Arsenite methyltransferase (As3mt), Rattus norvegicus

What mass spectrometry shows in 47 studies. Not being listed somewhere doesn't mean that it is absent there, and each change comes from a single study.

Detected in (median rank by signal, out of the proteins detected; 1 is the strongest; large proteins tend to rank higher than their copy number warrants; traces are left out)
• liver: no. 690 of 3000 (14 studies, middle half 640 to 770)
• primary hepatocytes: no. 790 of 2200 (1 study)
• heart ventricle: no. 840 of 2100 (1 study)
• kidney tubules: no. 1900 of 5900 (1 study)
• left ventricle: no. 1900 of 5400 (1 study)
• right ventricle: no. 1900 of 5300 (1 study)
• urine: no. 1200 of 1900 (1 study)
• kidney: no. 1800 of 4000 (6 studies, 1400 to 2700)
• heart left ventricle: no. 1500 of 2800 (1 study)
• left atrium: no. 2200 of 5600 (1 study)
• right atrium: no. 2300 of 5700 (1 study)
• NR8383 cells: no. 2400 of 6000 (1 study)
• PC12 cells: no. 1800 of 2900 (2 studies, 1300 to 2300)
• primitive heart tube: no. 2800 of 7100 (1 study)
• prostate: no. 2100 of 3900 (1 study)
• heart: no. 2400 of 4400 (7 studies, 1400 to 2800)
• spinal cord: no. 2900 of 6200 (3 studies, 2600 to 3200)
• lateral septum: no. 2300 of 3800 (1 study)
• neurointermediate lobe of pituitary: no. 3300 of 7400 (2 studies, 3000 to 3700)
• cardiomyocytes: no. 3100 of 5500 (1 study)
• trigeminal ganglion: no. 3000 of 4800 (1 study)
• glomerulus: no. 3600 of 6200 (1 study)
• hippocampus: no. 4500 of 8500 (2 studies, 4000 to 5100)
• frontal cortex: no. 4100 of 6700 (1 study)
• heart primordium: no. 4900 of 7200 (1 study)
• bone marrow mesenchymal stromal cells: no. 5000 of 7300 (1 study)

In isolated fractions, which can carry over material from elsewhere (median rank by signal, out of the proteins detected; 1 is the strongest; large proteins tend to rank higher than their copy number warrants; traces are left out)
• liver, microsomes: no. 1500 of 5400 (1 study)

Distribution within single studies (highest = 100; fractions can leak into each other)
• liver 100, kidney 20, heart 13, skeletal muscle 12, down to testis 4

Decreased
• colonic epithelial cells isolated from male Wistar Munich rats; bile acid diet (1% w/w, 10 days) vs control diet: 1.3× (n=5)
• neonatal rat ventricular myocytes in culture; Tbx18 transduction vs GFP transduction: 1.4× (n=5)
• rat PC12 cells (total cell lysate); ATG5 knockout vs wild type: 2× (n=3)

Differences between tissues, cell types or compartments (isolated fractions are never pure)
• Rattus norvegicus; kidney vs lung: 3.5× higher (n=8, technical repeats)
• Rattus norvegicus; kidney vs liver: 2.7× lower (n=3)
• Rattus norvegicus; tubules vs glomeruli, after ex vivo perifusion: 4.8× higher (n=3)
• Rattus norvegicus; liver vs brain: 21× higher (n=8, technical repeats)
• Rattus norvegicus; lung vs kidney: 1.8× lower (n=4)
• Rattus norvegicus; skeletal muscle vs liver, both fresh frozen: 2.7× lower (n=4)
• heart tissue of rats; right atrium vs right ventricle: 1.5× lower (n=3)
• Rattus norvegicus; testis vs liver, both fresh frozen: 13× lower (n=4)
• Rattus norvegicus; testis vs kidney: 3.5× lower (n=4)